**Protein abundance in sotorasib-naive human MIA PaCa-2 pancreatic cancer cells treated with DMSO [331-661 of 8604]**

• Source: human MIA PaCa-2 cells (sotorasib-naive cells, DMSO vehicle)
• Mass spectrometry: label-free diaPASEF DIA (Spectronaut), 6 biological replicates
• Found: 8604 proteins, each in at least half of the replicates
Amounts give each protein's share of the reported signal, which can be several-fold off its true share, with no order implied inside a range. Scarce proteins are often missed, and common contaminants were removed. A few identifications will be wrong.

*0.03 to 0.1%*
• ACLY (ATP-citrate synthase)
• AHNAK (Neuroblast differentiation-associated protein AHNAK)
• AIFM1 (Apoptosis-inducing factor 1, mitochondrial)
• APMAP (Adipocyte plasma membrane-associated protein)
• ARF3 (ADP-ribosylation factor 3)
• ATP5F1C (ATP synthase F(1) complex subunit gamma, mitochondrial)
• ATP5ME (ATP synthase F(0) complex subunit e, mitochondrial)
• BTF3 (Transcription factor BTF3)
• CAD (Multifunctional protein CAD)
• CBR1 (Carbonyl reductase [NADPH] 1)
• CNBP (CCHC-type zinc finger nucleic acid binding protein)
• COPA (Coatomer subunit alpha)
• CSE1L (Exportin-2)
• DARS1 (Aspartate--tRNA ligase, cytoplasmic)
• DDB1 (DNA damage-binding protein 1)
• DDOST (Dolichyl-diphosphooligosaccharide--protein glycosyltransferase 48 kDa subunit)
• DHX15 (ATP-dependent RNA helicase DHX15)
• DYNC1H1 (Cytoplasmic dynein 1 heavy chain 1)
• ECHS1 (Enoyl-CoA hydratase, mitochondrial)
• EIF2S1 (Eukaryotic translation initiation factor 2 subunit 1)
• EIF2S3 (Eukaryotic translation initiation factor 2 subunit 3)
• EIF3B (Eukaryotic translation initiation factor 3 subunit B)
• EIF3CL/EIF3C (Eukaryotic translation initiation factor 3 subunit C-like protein)
• EIF4G1 (Eukaryotic translation initiation factor 4 gamma 1)
• EIF6 (Eukaryotic translation initiation factor 6)
• ELAVL1 (ELAV-like protein 1)
• EMG1 (Ribosomal RNA small subunit methyltransferase NEP1)
• ETFA (Electron transfer flavoprotein subunit alpha, mitochondrial)
• ETFB (Electron transfer flavoprotein subunit beta)
• FH (Fumarate hydratase, mitochondrial)
• GLRX3 (Glutaredoxin-3)
• GSTO1 (Glutathione S-transferase omega-1)
• H2AC4/H2AC25 (Histone H2A type 1-B/E)
• HNRNPA0 (Heterogeneous nuclear ribonucleoprotein A0)
• HNRNPR (Heterogeneous nuclear ribonucleoprotein R)
• IMMT (MICOS complex subunit MIC60)
• KPNA2 (Importin subunit alpha-1)
• MCM4 (DNA replication licensing factor MCM4)
• ME2 (NAD-dependent malic enzyme, mitochondrial)
• MIF (Macrophage migration inhibitory factor)
• MYH9 (Myosin-9)
• MYL6 (Myosin light polypeptide 6)
• MYOF (Myoferlin)
• NACA (Nascent polypeptide-associated complex subunit alpha, muscle-specific form)
• NASP (Nuclear autoantigenic sperm protein)
• NPEPPS (Aminopeptidase)
• NPM3 (Nucleoplasmin-3)
• OLA1 (Obg-like ATPase 1)
• PA2G4 (Proliferation-associated protein 2G4)
• PARP1 (Poly [ADP-ribose] polymerase 1)
• PCBP2 (Poly(rC)-binding protein 2)
• PEBP1 (Phosphatidylethanolamine-binding protein 1)
• PGD (6-phosphogluconate dehydrogenase, decarboxylating)
• PPM1G (Protein phosphatase 1G)
• PRDX3 (Thioredoxin-dependent peroxide reductase, mitochondrial)
• PSMC2 (26S proteasome regulatory subunit 7)
• PSMD8 (26S proteasome non-ATPase regulatory subunit 8)
• PYGM (Glycogen phosphorylase, muscle form)
• RAB11A (Ras-related protein Rab-11A)
• RPL37A (Large ribosomal subunit protein eL43)
• RPL38 (Large ribosomal subunit protein eL38)
• RPS21 (Small ribosomal subunit protein eS21)
• RPS27 (Small ribosomal subunit protein eS27)
• RPS6 (Small ribosomal subunit protein eS6)
• RTN4 (Reticulon-4)
• S100A11 (Protein S100-A11)
• S100A4 (Protein S100-A4)
• SET (Protein SET)
• SF3B1 (Splicing factor 3B subunit 1)
• SLC1A5 (Neutral amino acid transporter B(0))
• SLC30A1 (Proton-coupled zinc antiporter SLC30A1)
• SLC3A2 (Amino acid transporter heavy chain SLC3A2)
• SNRNP200 (U5 small nuclear ribonucleoprotein 200 kDa helicase)
• SNRNP70 (U1 small nuclear ribonucleoprotein 70 kDa)
• SNRPA (U1 small nuclear ribonucleoprotein A)
• SNRPE (Small nuclear ribonucleoprotein E)
• SNRPG (Small nuclear ribonucleoprotein G)
• SRSF9 (Serine/arginine-rich splicing factor 9)
• SSB (Lupus La protein)
• ST13 (Hsc70-interacting protein)
• STIP1 (Stress-induced-phosphoprotein 1)
• SUMO3 (SMT3 suppressor of mif two 3 homolog 3 (Yeast), isoform CRA_d)
• SUPT16H (FACT complex subunit SPT16)
• TMEM245 (Transmembrane protein 245)
• TMPO (Lamina-associated polypeptide 2, isoforms beta/gamma)
• TOP1MT (DNA topoisomerase I, mitochondrial)
• TPM4 (Tropomyosin alpha-4 chain)
• U2SURP (U2 snRNP-associated SURP motif-containing protein)
• VAPA (Vesicle-associated membrane protein-associated protein A)
• XRCC6 (X-ray repair cross-complementing protein 6)

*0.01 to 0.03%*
• A0A494C0F3 (EXPERA domain-containing protein)
• A0A590UK80 (RRM domain-containing protein)
• AARS1 (Alanine--tRNA ligase, cytoplasmic)
• ACAD9 (Complex I assembly factor ACAD9, mitochondrial)
• ACADVL (Very long-chain specific acyl-CoA dehydrogenase, mitochondrial)
• ACAT2 (Acetyl-CoA acetyltransferase, cytosolic)
• ACOT7 (Cytosolic acyl coenzyme A thioester hydrolase)
• ACTL6A (Actin-like protein 6A)
• ACTN1 (Alpha-actinin-1)
• AFG3L2 (Mitochondrial inner membrane m-AAA protease component AFG3L2)
• ALDH18A1 (Delta-1-pyrroline-5-carboxylate synthase)
• ALDH9A1 (4-trimethylaminobutyraldehyde dehydrogenase)
• ANP32B (Acidic leucine-rich nuclear phosphoprotein 32 family member B)
• AP1M1 (AP-1 complex subunit mu-1)
• AP2A2 (AP-2 complex subunit alpha-2)
• AP2B1 (AP-2 complex subunit beta)
• APEX1 (DNA repair nuclease/redox regulator APEX1)
• API5 (Apoptosis inhibitor 5)
• APRT (Adenine phosphoribosyltransferase)
• ARHGDIA (Rho GDP-dissociation inhibitor 1)
• ARLN (Sarcoplasmic/endoplasmic reticulum calcium ATPase regulator ARLN)
• ARPC5L (Actin-related protein 2/3 complex subunit 5-like protein)
• ATP1B3 (Sodium/potassium-transporting ATPase subunit beta-3)
• ATP2A2 (Sarcoplasmic/endoplasmic reticulum calcium ATPase 2)
• ATP5F1E/ATP5F1EP2 (ATP synthase F(1) complex subunit epsilon, mitochondrial)
• ATP5MF-PTCD1 (ATP5MF-PTCD1 readthrough)
• ATP5MK (ATP synthase F(0) complex subunit k, mitochondrial)
• ATP5PB (ATP synthase peripheral stalk subunit b, mitochondrial)
• ATP6AP2 (Renin receptor)
• BCAP31 (B-cell receptor-associated protein 31)
• BOP1 (Ribosome biogenesis protein BOP1)
• C1QBP (Complement component 1 Q subcomponent-binding protein, mitochondrial)
• CAP1 (Adenylyl cyclase-associated protein 1)
• CAPZA1 (F-actin-capping protein subunit alpha-1)
• CAPZA2 (F-actin-capping protein subunit alpha-2)
• CAPZB (F-actin-capping protein subunit beta)
• CBX3 (Chromobox protein homolog 3)
• CCAR2 (Cell cycle and apoptosis regulator protein 2)
• CDC37 (Hsp90 co-chaperone Cdc37)
• CDC42 (Cell division control protein 42 homolog)
• CDC5L (Cell division cycle 5-like protein)
• CLNS1A (Methylosome subunit pICln)
• CLUH (Clustered mitochondria protein homolog)
• CORO1C (Coronin-1C)
• COTL1 (Coactosin-like protein)
• COX4I1 (Cytochrome c oxidase subunit 4 isoform 1, mitochondrial)
• CYB5B (Cytochrome b5 type B)
• CYC1 (Cytochrome c1, heme protein, mitochondrial)
• DAD1 (Dolichyl-diphosphooligosaccharide--protein glycosyltransferase subunit DAD1)
• DAZAP1 (DAZ-associated protein 1)
• DDX1 (ATP-dependent RNA helicase DDX1)
• DDX27 (Probable ATP-dependent RNA helicase DDX27)
• DDX46 (Probable ATP-dependent RNA helicase DDX46)
• DDX47 (Probable ATP-dependent RNA helicase DDX47)
• DKC1 (H/ACA ribonucleoprotein complex subunit DKC1)
• DNAJA2 (DnaJ homolog subfamily A member 2)
• DNAJB1 (DnaJ homolog subfamily B member 1)
• DNMT1 (DNA (cytosine-5)-methyltransferase 1)
• DPYSL2 (Dihydropyrimidinase-related protein 2)
• EIF3D (Eukaryotic translation initiation factor 3 subunit D)
• EIF3E (Eukaryotic translation initiation factor 3 subunit E)
• EIF3F (Eukaryotic translation initiation factor 3 subunit F)
• EIF3G (Eukaryotic translation initiation factor 3 subunit G)
• EIF3I (Eukaryotic translation initiation factor 3 subunit I)
• EIF3L (Eukaryotic translation initiation factor 3 subunit L)
• EIF4B (Eukaryotic translation initiation factor 4B)
• EIF4G2 (Eukaryotic translation initiation factor 4 gamma 2)
• EIF4H (Eukaryotic translation initiation factor 4H)
• EMD (Emerin)
• EMP3 (Epithelial membrane protein 3)
• ERH (Enhancer of rudimentary homolog)
• ERMP1 (Endoplasmic reticulum metallopeptidase 1)
• ERP29 (Endoplasmic reticulum resident protein 29)
• ESD (S-formylglutathione hydrolase)
• ETF1 (Eukaryotic peptide chain release factor subunit 1)
• FARSA (Phenylalanine--tRNA ligase alpha subunit)
• FARSB (Phenylalanine--tRNA ligase beta subunit)
• FAU (Ubiquitin-like FUBI-ribosomal protein eS30 fusion protein)
• FKBP4 (Peptidyl-prolyl cis-trans isomerase FKBP4)
• FUBP1 (Far upstream element-binding protein 1)
• FUBP3 (Far upstream element-binding protein 3)
• FYCO1 (FYVE and coiled-coil domain-containing protein 1)
• G3BP1 (Ras GTPase-activating protein-binding protein 1)
• GLO1 (Lactoylglutathione lyase)
• GLS (Glutaminase kidney isoform, mitochondrial)
• GLUD1 (Glutamate dehydrogenase 1, mitochondrial)
• GNB2 (Guanine nucleotide-binding protein G(I)/G(S)/G(T) subunit beta-2)
• GNL3 (Guanine nucleotide-binding protein-like 3)
• GTF2I (General transcription factor II-I)
• H0YHG0 (DnaJ homolog subfamily C member 14)
• H2AX (Histone H2AX)
• H3BNC9 (40S ribosomal protein S17)
• HCFC1 (Host cell factor 1)
• HDAC2 (Histone deacetylase 2)
• HDGF (Hepatoma-derived growth factor)
• HDLBP (High density lipoprotein binding protein)
• HEATR1 (HEAT repeat-containing protein 1)
• HK1 (Hexokinase-1)
• HM13 (Signal peptide peptidase)
• HMGB2 (High mobility group protein B2)
• HMGB3 (High mobility group protein B3)
• HNRNPDL (Heterogeneous nuclear ribonucleoprotein D-like)
• HPRT1 (Hypoxanthine-guanine phosphoribosyltransferase)
• HRH4 (Histamine H4 receptor)
• HSD17B10 (3-hydroxyacyl-CoA dehydrogenase type-2)
• HSD17B12 (Very-long-chain 3-oxoacyl-CoA reductase)
• HSPA6 (Heat shock 70 kDa protein 6)
• IARS1 (Isoleucine--tRNA ligase, cytoplasmic)
• IARS2 (Isoleucine--tRNA ligase, mitochondrial)
• IPO7 (Importin-7)
• IQGAP1 (Ras GTPase-activating-like protein IQGAP1)
• KARS1 (Lysine--tRNA ligase)
• LAP3 (Cytosol aminopeptidase)
• LARS1 (Leucine--tRNA ligase, cytoplasmic)
• LIMA1 (LIM domain and actin-binding protein 1)
• LONP1 (Lon protease homolog, mitochondrial)
• LSM3 (U6 snRNA-associated Sm-like protein LSm3)
• MACROH2A1 (Core histone macro-H2A.1)
• MACROH2A2 (Core histone macro-H2A.2)
• MAPRE1 (Microtubule-associated protein RP/EB family member 1)
• MAT2A (S-adenosylmethionine synthase isoform type-2)
• MFN2 (Mitofusin-2)
• MKI67 (Proliferation marker protein Ki-67)
• MOB4 (MOB-like protein phocein)
• MT-CO2 (Cytochrome c oxidase subunit 2)
• MT2A (Metallothionein-2)
• MTHFD1L (formate--tetrahydrofolate ligase)
• MTREX (Exosome RNA helicase MTR4)
• MYADM (Myeloid-associated differentiation marker)
• MYH4 (Myosin-4)
• MYO1C (Unconventional myosin-Ic)
• NAMPT (Nicotinamide phosphoribosyltransferase)
• NAP1L1 (Nucleosome assembly protein 1-like 1)
• NAP1L4 (Nucleosome assembly protein 1-like 4)
• NARS1 (Asparagine--tRNA ligase, cytoplasmic)
• NCEH1 (Neutral cholesterol ester hydrolase 1)
• NOP56 (Nucleolar protein 56)
• NOP58 (Nucleolar protein 58)
• NUDC (Nuclear migration protein nudC)
• NUDT21 (Cleavage and polyadenylation specificity factor subunit 5)
• NUP155 (Nuclear pore complex protein Nup155)
• NUP93 (Nuclear pore complex protein Nup93)
• NUTF2 (Nuclear transport factor 2)
• OGDH (2-oxoglutarate dehydrogenase complex component E1)
• PDCD11 (Protein RRP5 homolog)
• PDCD5 (Programmed cell death protein 5)
• PELP1 (Proline-, glutamic acid- and leucine-rich protein 1)
• PGAM5 (Serine/threonine-protein phosphatase PGAM5, mitochondrial)
• PLEC (Plectin)
• PLOD1 (Procollagen-lysine,2-oxoglutarate 5-dioxygenase 1)
• PLOD3 (Multifunctional procollagen lysine hydroxylase and glycosyltransferase LH3)
• PNP (Purine nucleoside phosphorylase)
• POR (NADPH--cytochrome P450 reductase)
• PRDX5 (Peroxiredoxin-5, mitochondrial)
• PRKCSH (Glucosidase 2 subunit beta)
• PRMT1 (Protein arginine N-methyltransferase 1)
• PSAT1 (Phosphoserine aminotransferase)
• PSMA2 (Proteasome subunit alpha type-2)
• PSMA3 (Proteasome subunit alpha type-3)
• PSMA5 (Proteasome subunit alpha type-5)
• PSMA7 (Proteasome subunit alpha type-7)
• PSMB1 (Proteasome subunit beta type-1)
• PSMB2 (Proteasome subunit beta type-2)
• PSMB4 (Proteasome subunit beta type-4)
• PSMB5 (Proteasome subunit beta type-5)
• PSMB6 (Proteasome subunit beta type-6)
• PSMC3 (26S proteasome regulatory subunit 6A)
• PSMC4 (26S proteasome regulatory subunit 6B)
• PSMC6 (26S proteasome regulatory subunit 10B)
• PSMD1 (26S proteasome non-ATPase regulatory subunit 1)
• PSMD14 (26S proteasome non-ATPase regulatory subunit 14)
• PSMD3 (26S proteasome non-ATPase regulatory subunit 3)
• PUF60 (Poly(U)-binding-splicing factor PUF60)
• RAB6A (Ras-related protein Rab-6A)
• RAC1 (Ras-related C3 botulinum toxin substrate 1)
• RANBP1 (Ran-specific GTPase-activating protein)
• RAP2B (Ras-related protein Rap-2b)
• RBM14 (RNA-binding protein 14)
• RBM39 (RNA-binding protein 39)
• RBM4B (RNA-binding protein 4B)
• RCC2 (Protein RCC2)
• RPL36A (Large ribosomal subunit protein eL42)
• RPL39/RPL39P5 (Large ribosomal subunit protein eL39)
• RPN2 (Dolichyl-diphosphooligosaccharide--protein glycosyltransferase subunit 2)
• RPS15 (Small ribosomal subunit protein uS19)
• RPS29 (Small ribosomal subunit protein uS14)
• RRP1 (Ribosomal RNA processing protein 1 homolog A)
• RRP12 (RRP12-like protein)
• S100A10 (Protein S100-A10)
• SARNP (SAP domain containing ribonucleoprotein)
• SDHA (Succinate dehydrogenase [ubiquinone] flavoprotein subunit, mitochondrial)
• SEC61B (Protein transport protein Sec61 subunit beta)
• SEPTIN2 (Septin-2)
• SEPTIN7 (Septin-7)
• SERPINB8 (Serpin B8)
• SERPINB9 (Serpin B9)
• SF3B2 (Splicing factor 3B subunit 2)
• SHMT2 (Serine hydroxymethyltransferase, mitochondrial)
• SLC25A11 (Mitochondrial 2-oxoglutarate/malate carrier protein)
• SND1 (Staphylococcal nuclease domain-containing protein 1)
• SNRPA1 (U2 small nuclear ribonucleoprotein A')
• SNU13 (NHP2-like protein 1)
• SNX3 (Sorting nexin-3)
• SON (Protein SON)
• SRM (Spermidine synthase)
• SRP14 (Signal recognition particle 14 kDa protein)
• SRPRB (Signal recognition particle receptor subunit beta)
• SRRT (Serrate RNA effector molecule homolog)
• SSR4 (Translocon-associated protein subunit delta)
• STOML2 (Stomatin-like protein 2, mitochondrial)
• STRAP (Serine-threonine kinase receptor-associated protein)
• STT3A (Dolichyl-diphosphooligosaccharide--protein glycosyltransferase subunit STT3A)
• TARDBP (TAR DNA-binding protein 43)
• TBCA (Tubulin-specific chaperone A)
• TBRG4 (FAST kinase domain-containing protein 4)
• THOC2 (THO complex subunit 2)
• THRAP3 (Thyroid hormone receptor-associated protein 3)
• TIMM44 (Mitochondrial import inner membrane translocase subunit TIM44)
• TIMM50 (Mitochondrial import inner membrane translocase subunit TIM50)
• TMCO1 (Calcium load-activated calcium channel)
• TMEM33 (Transmembrane protein 33)
• TNPO1 (Transportin-1)
• TOMM22 (Mitochondrial import receptor subunit TOM22 homolog)
• TOMM40 (Mitochondrial import receptor subunit TOM40 homolog)
• TOMM70 (Mitochondrial import receptor subunit TOM70)
• TOP2A (DNA topoisomerase 2-alpha)
• TRA2A (Transformer-2 protein homolog alpha)
• TUBA8 (Tubulin alpha-8 chain)
• TUT4 (Terminal uridylyltransferase 4)
• TXN (Thioredoxin)
• TYMS (Thymidylate synthase)
• UQCR10 (Cytochrome b-c1 complex subunit 9)
• UQCRC2 (Cytochrome b-c1 complex subunit 2, mitochondrial)
• USP10 (Ubiquitin carboxyl-terminal hydrolase 10)
• VPS35 (Vacuolar protein sorting-associated protein 35)
• WDR1 (WD repeat-containing protein 1)
• WDR18 (WD repeat-containing protein 18)
• WDR43 (WD repeat-containing protein 43)
• XPO1 (Exportin-1)
• YES1 (Tyrosine-protein kinase Yes)
• YWHAG (14-3-3 protein gamma)